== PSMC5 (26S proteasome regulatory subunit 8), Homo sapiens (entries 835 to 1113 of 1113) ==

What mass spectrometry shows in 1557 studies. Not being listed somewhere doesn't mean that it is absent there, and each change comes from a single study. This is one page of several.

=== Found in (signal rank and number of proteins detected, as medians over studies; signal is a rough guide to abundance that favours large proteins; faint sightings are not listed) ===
* muscle-tendon tissue; #1300 of 3000 (1 study)
* frontal cortex; #1400 of 3900 (4 studies, 790 to 1500)
* aortic valve; #1400 of 3800 (1 study)
* distal colon; #920 of 1600 (1 study)
* ocular surface; #930 of 1600 (1 study)
* lung adenocarcinoma cells; #2000 of 7100 (2 studies, 1200 to 2800)
* proximal colon; #920 of 1600 (1 study)
* colorectal adenoma; #1700 of 5200 (2 studies, 1500 to 1900)
* skull bone marrow; #1600 of 4300 (1 study)
* placenta; #960 of 1600 (3 studies, 720 to 1600)
* diffuse intrinsic pontine glioma cells; #1200 of 2600 (1 study)
* infrarenal aorta; #1200 of 2300 (1 study)
* meninges; #1300 of 2800 (2 studies, 880 to 1700)
* thyroid; #1100 of 1900 (3 studies, 660 to 1400)
* gastric tumor stroma; #960 of 1500 (1 study)
* surgical drain fluid; #1000 of 1700 (1 study)
* neuroepithelial stem cells; #1400 of 3200 (1 study)
* occipital cortex; #1500 of 3800 (1 study)
* amnion; #1200 of 2100 (1 study)
* HFF cells infected with parasites (Toxoplasma gondii with Homo sapiens); #1600 of 4000 (1 study)
* lymph node perfusate; #990 of 1500 (1 study)
* bile; #1200 of 2000 (2 studies, 1100 to 1300)
* rectal cancer; #1700 of 4000 (1 study)
* terminal ileum; #1000 of 1500 (1 study)
* lung airway cells; #1000 of 1500 (1 study)
* HFE145 cells; #1300 of 2400 (1 study)
* bile duct; #1800 of 4600 (1 study)
* appendix; #1200 of 2000 (1 study)
* B cells; #1400 of 2900 (3 studies, 930 to 1800)
* carotid artery; #1300 of 2200 (1 study)
* motor cortex; #1500 of 3000 (1 study)
* trigeminal ganglion; #1300 of 2300 (1 study)
* femoral artery; #1700 of 3600 (1 study)
* anus; #1400 of 2600 (1 study)
* 1411H cells; #1300 of 2100 (1 study)
* decidua; #1200 of 1900 (1 study)
* urine; #1400 of 2300 (1 study)
* uterine fluid; #1500 of 2400 (1 study)
* MKN45 cells; #1500 of 2400 (1 study)
* pancreatic stroma; #1400 of 2000 (1 study)
* PEO1 cells; #2500 of 6300 (1 study)
* cultured adipocytes; #2600 of 6000 (1 study)
* bronchoalveolar lavage fluid; #2000 of 3200 (2 studies, 1100 to 2900)
* medulla oblongata; #2000 of 2900 (1 study)

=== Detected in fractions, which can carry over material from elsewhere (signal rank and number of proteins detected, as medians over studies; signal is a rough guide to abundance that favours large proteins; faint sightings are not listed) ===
* melanoma cells, 40S ribosomal subunits; #37 of 460 (1 study)
* DOK cells, migrasomes; #93 of 2300 (1 study)
* MIHA cells, extracellular vesicles; #120 of 1800 (1 study)
* MT-2 cells, culture medium (Homo sapiens with human T-lymphotropic virus 1); #80 of 830 (1 study)
* primary NK cells, extracellular vesicles; #120 of 1700 (1 study)
* engineered vascular tissue, ECM-enriched extract (guanidine); #260 of 7800 (1 study)
* fibroblasts, cytosol; #270 of 6100 (1 study)
* fibroblasts, cytosol (Homo sapiens with Murine respirovirus); #270 of 5900 (1 study)
* K562 cells, NP-40-soluble fraction; #280 of 5400 (1 study)
* iPSC-derived cortical neurons, insoluble fraction; #220 of 3200 (1 study)
* red blood cells, membranes; #110 of 770 (2 studies)
* HEK293F cells, cytosol; #220 of 2900 (1 study)
* MCF7 cells, cytosol; #120 of 810 (1 study)
* LNCaP cells, extracellular vesicles; #270 of 3800 (1 study)
* Expi293F cells, extracellular vesicles; #240 of 2900 (1 study)
* MIA PaCa-2 cells, membranes; #210 of 2300 (1 study)
* naive pluripotent stem cells, chromatin; #340 of 5600 (1 study)
* breast fibroblasts, extracellular vesicles; #160 of 1100 (1 study)
* BEAS-2B cells, cytoplasm; #290 of 3800 (1 study)
* fetal cortex cerebroids, soluble ECM fraction; #250 of 2800 (1 study)
* engineered vascular tissue, soluble extract; #460 of 8100 (1 study)
* HEK293 cells, cytosol; #240 of 2200 (2 studies, 200 to 290)
* breast adipose tissue, extracellular vesicles; #250 of 2300 (1 study)
* HEK293T cells, FUS droplets; #270 of 2400 (1 study)
* HCT116 cells, extracellular vesicles; #240 of 1800 (1 study)
* BLaER1 cells, chromatin; #390 of 4800 (1 study)
* HEK293F cells, cytoplasm; #430 of 5700 (1 study)
* K562 cells, lysosomal insoluble fraction; #340 of 3600 (1 study)
* HCT116 cells, cytoplasm; #320 of 3000 (2 studies, 170 to 480)
* iPSC-derived cardiac fibroblast matrix, decellularized extracellular matrix; #460 of 5700 (1 study)
* HT-1197 cells, amyloid fraction; #230 of 1500 (1 study)
* C-33 A cells, cytoplasm; #290 of 2300 (1 study)
* MHCC97L cells, extracellular vesicles; #240 of 1500 (1 study)
* HEK293T cells, microsomes; #500 of 6400 (1 study)
* Huh7 cells, cytoplasm; #480 of 5700 (1 study)
* HIPEC cells, extracellular vesicles (Homo sapiens with Human betaherpesvirus 5); #300 of 2300 (1 study)
* HEK293 cells, soluble fraction; #430 of 4300 (1 study)
* Huh7 cells, culture medium; #250 of 1400 (1 study)
* kidney organoids, cellular fraction; #420 of 4100 (1 study)
* IMR-90 cells, soluble fraction; #560 of 7100 (1 study)
* KE-37 cells, centrosomes; #370 of 3000 (1 study)
* breast cancer bone metastatic cells, Dact1 condensates; #220 of 1100 (1 study)
* iPSC-derived astrocytes, extracellular vesicles (Homo sapiens with JC polyomavirus); #410 of 3600 (1 study)
* KOPN-8 cells, cell surface; #320 of 2100 (1 study)
* MDA-MB-231 cells, cytosol; #440 of 4200 (1 study)
* A549 cells, early endosomes (Homo sapiens with Influenza A virus); #590 of 7400 (1 study)
* PC-3 cells, membranes; #490 of 4600 (1 study)
* vascular smooth muscle cells, extracellular vesicles; #350 of 2300 (2 studies, 220 to 480)
* L363 cells, cell surface; #400 of 3000 (1 study)
* MCF-7 cells, extracellular vesicles; #360 of 2400 (2 studies, 350 to 360)
* ASC52telo cells, extracellular vesicles; #450 of 3700 (1 study)
* virions (Zaire ebolavirus with Homo sapiens); #430 of 3300 (1 study)
* ARH-77 cells, cell surface; #370 of 2500 (1 study)
* virions (Human betaherpesvirus 5 with Homo sapiens); #390 of 2800 (1 study)
* MHCCLM3 cells, extracellular vesicles; #290 of 1500 (1 study)
* SW480 cells, extracellular vesicles; #350 of 2000 (1 study)
* AGS cells, extracellular vesicles; #290 of 1400 (1 study)
* Jurkat cells, extracellular vesicles; #430 of 3100 (2 studies, 360 to 500)
* A549 cells, late endosomes (Homo sapiens with Influenza A virus); #660 of 7200 (1 study)
* fibroblasts, nucleus (Homo sapiens with Murine respirovirus); #640 of 6600 (1 study)
* HCT116 cells, nucleus; #470 of 3500 (3 studies, 100 to 890)
* 16HBE14o- cells, extracellular vesicles; #230 of 830 (1 study)
* DiFi cells, extracellular nanoparticles; #290 of 1300 (1 study)
* fibroblasts, nucleus; #660 of 6600 (1 study)
* T128 cells, cell surface; #430 of 2800 (1 study)
* fetal cortex cerebroids, cellular CHAPS-soluble fraction; #420 of 2700 (1 study)
* HEK293T cells, REEP5-positive ER membrane vesicles; #500 of 3700 (1 study)
* AC16 cells, extracellular vesicles; #370 of 2000 (1 study)
* HEK293 cells, polysome fractions 9-10; #450 of 2900 (1 study)
* trophectoderm stem cells, nanovesicles; #380 of 2100 (1 study)
* brain microvascular endothelial cells, extracellular vesicles; #400 of 2200 (2 studies, 280 to 520)
* SK-OV-3 cells, extracellular vesicles; #290 of 1200 (1 study)
* MEG-01 cells, secretome; #420 of 2300 (1 study)
* brain microvascular endothelial cells, extracellular vesicles (Homo sapiens with Escherichia coli); #300 of 1200 (1 study)
* NGP cells, plasma membrane; #640 of 5500 (1 study)
* LoVo cells, extracellular vesicles; #380 of 2000 (1 study)
* HEK293T cells, extracellular vesicles; #420 of 2300 (4 studies, 180 to 650)
* AMO-1 cells, cell surface; #450 of 2600 (3 studies, 360 to 670)
* LAPC-4 cells, extracellular vesicles; #660 of 5600 (1 study)
* foreskin fibroblasts, nucleus; #590 of 4500 (1 study)
* AGS cells, extracellular vesicles (Homo sapiens with Helicobacter pylori); #350 of 1600 (1 study)
* IMR-90 cells, insoluble fraction; #760 of 7300 (1 study)
* iPSC-derived astrocytes, extracellular vesicles; #540 of 3600 (1 study)
* pancreatic cancer cell lines, culture medium; #590 of 4100 (1 study)
* MDA-MB-231 cells, nucleus; #630 of 4600 (1 study)
* HIPEC cells, extracellular vesicles; #440 of 2200 (1 study)
* MDA-MB-231 cells, sheddome supernatant; #430 of 2100 (1 study)
* HEK293T cells, gel filtration complex fractions; #370 of 1500 (1 study)
* RT4 cells, amyloid fraction; #340 of 1300 (1 study)
* H1299 cells, nuclear inclusions; #550 of 3300 (1 study)
* EBV B lymphoblastoid cells, cell surface; #510 of 2700 (1 study)
* kidney organoids, extracellular matrix; #580 of 3500 (1 study)
* cancer-associated fibroblasts, culture medium; #620 of 4100 (1 study)
* colorectal cancer cell lines, culture medium; #620 of 4100 (1 study)
* HEK293F cells, sucrose cushion pellet; #450 of 2000 (1 study)
* lung cancer cell lines, culture medium; #660 of 4100 (1 study)
* liver, microsomes; #640 of 3800 (1 study)
* BEL-1 cells, cell surface; #500 of 2300 (1 study)
* KG-1a cells, SMA-resistant membranes; #540 of 2700 (1 study)
* Man-13 embryonic stem cells, culture medium; #510 of 2300 (1 study)
* SUIT-2 cells, culture medium; #470 of 1900 (1 study)
* MIA PaCa-2 cells, culture medium; #560 of 2600 (2 studies, 550 to 570)
* HEK293T cells, SEC61b-positive ER membrane vesicles; #450 of 1700 (1 study)
* PC-3 cells, extracellular vesicles; #660 of 3600 (1 study)
* fibroblasts, organelles; #910 of 6700 (1 study)
* seminal plasma, extracellular vesicles; #530 of 2200 (1 study)
* mesenchymal stromal cells, extracellular vesicles; #530 of 2200 (1 study)
* MOLM-14 cells, extracellular vesicles; #600 of 2800 (1 study)
* MDA-MB-231 cells, extracellular vesicles; #510 of 2000 (1 study)
* fibroblasts, organelles (Homo sapiens with Murine respirovirus); #940 of 6700 (1 study)
* 16HBE14o- cells, microvesicles; #710 of 3800 (1 study)
* SU-DHL-5 cells, chromatin; #670 of 3400 (1 study)
* Caco-2 cells, extracellular vesicles; #480 of 1700 (1 study)
* fibroblasts, mitochondria; #560 of 2300 (1 study)
* NB-EBC1 cells, plasma membrane; #830 of 5000 (1 study)
* pancreatic stellate cells, culture medium; #540 of 2100 (1 study)
* cerebral cortex, synaptoneurosomes; #870 of 5400 (1 study)
* spinal cord, synaptoneurosomes; #880 of 5500 (1 study)
* retinal pigment epithelium, mitochondria-enriched fraction; #770 of 4100 (1 study)
* HCT116 cells, culture medium; #590 of 2500 (1 study)
* cerebral cortex, microvessels; #930 of 6100 (1 study)
* neuroblastoma xenograft, plasma membrane; #780 of 4300 (1 study)
* trophectoderm stem cells, extracellular vesicles; #570 of 2300 (1 study)
* SiHa cells, cytoplasm; #560 of 2200 (1 study)
* COLO 205 cells, extracellular vesicles; #560 of 2100 (1 study)
* P493-6 cells, membranes; #640 of 2700 (1 study)
* RKO cells, culture medium; #580 of 2200 (1 study)
* U937 cells, culture medium; #570 of 2100 (1 study)
* myotubes, culture medium; #630 of 2500 (1 study)
* BV-173 cells, cell surface; #630 of 2500 (1 study)
* RS4;11 cells, cell surface; #660 of 2600 (1 study)
* NCI-H358 cells in decellularized lung scaffold, extracellular matrix extract (Homo sapiens with Rattus norvegicus); #700 of 3000 (1 study)
* PANC-1 cells, extracellular vesicles; #660 of 2500 (1 study)
* pancreatic ductal adenocarcinoma cells, secretome; #730 of 3100 (1 study)
* THP-1 cells, culture medium; #580 of 2000 (1 study)
* U2OS cells, mitochondria-enriched membranes; #830 of 3900 (1 study)
* MDA-MB-468 cells, culture medium; #660 of 2400 (1 study)
* HEK293F cells, nucleus; #960 of 5100 (1 study)
* HEK293 cells, polysome fractions 11-20; #640 of 2300 (1 study)
* RPMI 8226 cells, cell surface; #730 of 2900 (2 studies, 650 to 800)
* retina, RIPA buffer extract; #910 of 4600 (1 study)
* A549 cells, culture medium; #730 of 2900 (2 studies, 370 to 1100)
* REH cells, cell surface; #650 of 2300 (1 study)
* K562 cells, lysosomes; #840 of 3700 (1 study)
* SUP-B15 cells, cell surface; #680 of 2300 (1 study)
* TOM-1 cells, cell surface; #680 of 2300 (1 study)
* NBL-S cells, plasma membrane; #1000 of 4800 (1 study)
* U2OS cells, nucleus; #800 of 3100 (1 study)
* PANC-1 cells, culture medium; #780 of 2800 (1 study)
* SW480 cells, culture medium; #1100 of 5100 (1 study)
* metastatic melanoma tissue, extracellular vesicles; #1200 of 6000 (1 study)
* angular gyrus, sarkosyl-insoluble fraction; #1300 of 7500 (1 study)
* fibroblasts, mitochondria-enriched membranes; #870 of 3100 (1 study)
* HCT116 cells, membranes; #960 of 3800 (1 study)
* MM.1S cells, cell surface; #850 of 2900 (1 study)
* hippocampus, lysis buffer extract; #1000 of 4300 (1 study)
* SHEP21N cells, membranes; #900 of 3200 (1 study)
* foreskin fibroblasts, cytoplasm; #1200 of 5900 (1 study)
* hippocampus, RIPA buffer extract; #1000 of 4200 (1 study)
* HUVEC, culture medium; #900 of 3100 (1 study)
* HBEC34-KT cells, culture medium; #1200 of 5000 (1 study)
* 16HBE14o- cells, microvesicles (Homo sapiens with Mycobacteroides abscessus); #1100 of 4500 (1 study)
* SH-SY5Y cells, plasma membrane; #1100 of 4600 (1 study)
* brain white matter, myelin; #1100 of 4600 (1 study)
* rhabdomyosarcoma cells, membranes; #1100 of 4500 (1 study)
* HEK293 cells, nucleoplasm; #990 of 3400 (1 study)
* LS1034 cells, culture medium; #1300 of 5700 (1 study)
* NLF cells, plasma membrane; #1300 of 4300 (1 study)
* IMR-5 cells, plasma membrane; #1300 of 4500 (1 study)
* RPE1 cells, chromatin; #1400 of 4600 (1 study)

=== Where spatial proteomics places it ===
* proteasome; U2OS cells, HEK293 cells, iPSC-CMs, CFBE41o- cells, A549 cells

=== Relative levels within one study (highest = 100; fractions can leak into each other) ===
* KOPN-8 cells cell surface 100, EBV B lymphoblastoid cells cell surface 63, BEL-1 cells cell surface 53, REH cells cell surface 42, down to SEM cells cell surface 27
* OCI-AML5 cells 100, MM6 cells 90, THP-1 cells 87, SD-1 cells 87, down to ME-1 cells 43
* PNT2 cells membranes 100, SK-BR-3 cells membranes 79, Caco-2 cells membranes 32
* adipocytes 100, white adipose tissue 62, stromal vascular fraction 50
* SW1990 cells 100, HPAC cells 64, MIA PaCa-2 cells 53, PANC-1 cells 52, down to AsPC-1 cells 47
* GIN31 cells 100, GIN8 cells 68, astrocytes 42, GIN28 cells 39
* PANC-1 cells 100, PANC-1 and stellate cell co-culture 100, pancreatic stellate cells 26
* fractions of neural stem cells: cytosol 100, whole 78, nucleus 22
* fractions of MDA-MB-231 cells: small extracellular vesicles 100, blebbisomes 35, motile vesicles 25, large extracellular vesicles 16

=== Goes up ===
* PeS-9 (4 µM, 48 h) vs DMSO vehicle, in human 22Rv1 prostate cancer cells: 1.8× (n=3)
* EBV infection (2 days) vs uninfected, in primary B cells isolated from human peripheral blood and cultured: 1.3× (n=3)
* EBV infection (28 days) vs uninfected, in primary B cells isolated from human peripheral blood and cultured: 1.4× (n=3)
* SARS-CoV-2 infection (24 h) vs mock, in human Calu-3 cells: 1.5× (n=3)
* heat shock vs control, in crude chromatin fraction of human HEK293 cells: 5.5× (n=3)
* heat shock followed by recovery vs control, in crude chromatin fraction of human HEK293 cells: 4.5× (n=3)
* Httex1 72Q-GFP vs GFP alone, in urea-soluble insoluble fraction of human HEK293 cells transfected with huntingtin exon 1 constructs: 25× (n=3)
* MG132 vs untreated, in wild type, in mitochondria isolated from human HEK293 cells: 1.8× (n=3)
* MG132 vs DMSO in complete medium, in human HEK293T cells: 1.8× (n=4)
* MG132 vs DMSO in cysteine-free medium, in human HEK293T cells: 2.4× (n=4)
* day 7 vs day 0 of differentiation, in human imBMEP-A immortalized bone marrow erythroid progenitor cells: 1.6× (n=8)
* Crohn's disease vs healthy control, in intestinal biopsies (ileum or colon) from newly diagnosed, treatment-naive patients and healthy controls: 1.6× (n=67)
* differentiation day 4 (96 h) vs proliferating myoblasts (day -1), in immortalized human KM155C25 skeletal muscle satellite cells: 1.3× (n=3)
* lung adenocarcinoma vs matched adjacent normal lung, in surgically resected lung tissue from lung adenocarcinoma patients: 2× (n=22)
* FGF2 (24 h) vs control, in human MCF-7 breast cancer cells: 1.6× (n=3)
* FGF4 (24 h) vs control, in human MCF-7 breast cancer cells: 1.7× (n=3)
* day 10 vs day 1 of differentiation, with IGF1, in primary human myotubes differentiated in culture from skeletal muscle myoblasts in serum-free medium: 1.9× (n=4)
* 7 days after wounding vs 1 day after wounding, in full-thickness skin biopsies from leg wounds of healthy older adults: 1.4× (n=14)
* olaparib vs DMSO, both ARH3 knockout with 90 min H2O2, in chromatin fraction of human U2OS ARH3 knockout cells: 1.6× (n=4)

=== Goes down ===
* ARDS vs healthy control, in sorted CD14++CD16- classical blood monocytes of adults: 1.8× (n=4)
* c9+FTLD-TDP vs healthy control, in brain tissue from human donors: 1.6× (n=10)
* STM METTL3 inhibitor vs DMSO, in secreted proteins in conditioned medium of cultured human cells: 1.7× (n=4)
* cPDS vs untreated, in human HEK293T cells: 1.5× (n=5)
* day 6 vs day 0 of neuronal differentiation, in H9 human embryonic stem cells differentiating into induced neurons by NGN2 induction: 1.3× (n=2)
* day 9 of differentiation vs day 0 iPSCs, in human Ff-I01 iPSCs differentiated into hepatocyte-like cells in 2D culture: 1.4× (n=3)
* day 11 of differentiation vs day 0 iPSCs, in human Ff-I01 iPSCs differentiated into hepatocyte-like cells in 2D culture: 1.6× (n=3)
* day 13 of differentiation vs day 0 iPSCs, in human Ff-I01 iPSCs differentiated into hepatocyte-like cells in 2D culture: 1.8× (n=3)
* day 17 of differentiation vs day 0 iPSCs, in human Ff-I01 iPSCs differentiated into hepatocyte-like cells in 2D culture: 2.1× (n=2)
* day 21 of differentiation vs day 0 iPSCs, in human Ff-I01 iPSCs differentiated into hepatocyte-like cells in 2D culture: 1.5× (n=3)
* PIK3R2 siRNA vs nonspecific siRNA, in human SKOV3 ovarian cancer cells: 1.6× (n=3)
* TNF plus cycloheximide (24 h) vs before treatment, in culture supernatant of human THP-1 cells: 4× (n=4)

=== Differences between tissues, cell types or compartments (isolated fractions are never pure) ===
* primary adipocytes vs stromal vascular fraction, in Homo sapiens: 1.9× higher (n=7)
* nucleus vs cytosol, resting cells, in Homo sapiens CD4+ T cells: 2.8× lower (n=3)
* membrane/organelle fraction vs cytosol, resting cells, in Homo sapiens CD4+ T cells: 1.9× lower (n=3)
* nucleus vs cytoplasm in mock-infected cells, in Homo sapiens cultured cells: 17× lower (n=4)
* supermeres vs extracellular vesicle pellet, 2D culture, in conditioned medium of human DiFi colorectal cancer cells: quantified only in EV pellet 2D (n=3)
* exomeres vs extracellular vesicle pellet, 3D culture, in conditioned medium of human DiFi colorectal cancer cells: 3.7× lower (n=3)
* supermeres vs extracellular vesicle pellet, 3D culture, in conditioned medium of human DiFi colorectal cancer cells: quantified only in EV pellet 3D (n=3)
* epithelium overlying fibroblastic foci vs IPF alveoli, in laser-capture microdissected formalin-fixed lung tissue from humans: 1.6× higher (n=11)
* nuclear vs cytoplasmic fraction, mock-infected, in Homo sapiens foreskin fibroblasts: 3× higher (n=3)
* nuclear fraction vs cytoplasmic fraction, in Homo sapiens HEK293F cells: 2.2× lower (n=4)
* microsomes vs cell lysate, in human HEK293T cells expressing cleavable epitope-tagged REEP5: 1.4× higher (n=3)
* microsomes vs cell lysate, in human HEK293T cells expressing cleavable epitope-tagged SEC61b: 1.4× higher (n=3)
* KURAMOCHI vs NIHOVCAR3 cells, in Homo sapiens: 1.9× lower (n=6)
* KURAMOCHI vs CAOV3 cells, in Homo sapiens: 1.5× lower (n=6)
* MoVes vs small EVs, in extracellular vesicles from human MDA-MB-231 breast cancer cells: 3.8× lower (n=3)
* nucleus vs whole cell input, in human neural stem cells: 3.2× lower (n=4)
* nucleus vs cytosol, in human neural stem cells: 4.1× lower (n=4)
* PC3 vs 22RV1 cells, both vehicle controls in full medium, in Homo sapiens: 2.7× higher (n=2)
* small extracellular vesicles vs cell lysate, in human SW480 colorectal cancer cells: 2.6× lower (n=3)
* large extracellular vesicles vs cell lysate, in human SW480 colorectal cancer cells: 3.3× lower (n=3)
* small membrane-bound remnants vs cell lysate, in human SW480 colorectal cancer cells: 1.6× higher (n=3)
* small extracellular vesicles vs cell lysate, in human SW620 colorectal cancer cells: 9.3× lower (n=3)
* large extracellular vesicles vs cell lysate, in human SW620 colorectal cancer cells: 2.3× lower (n=3)

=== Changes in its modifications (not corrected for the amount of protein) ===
* S120 phosphorylation (P62195): cisplatin for 24 h vs untreated, V5-CT45 cells, in human OVCAR5 ovarian cancer cells: 2.8× lower (n=4)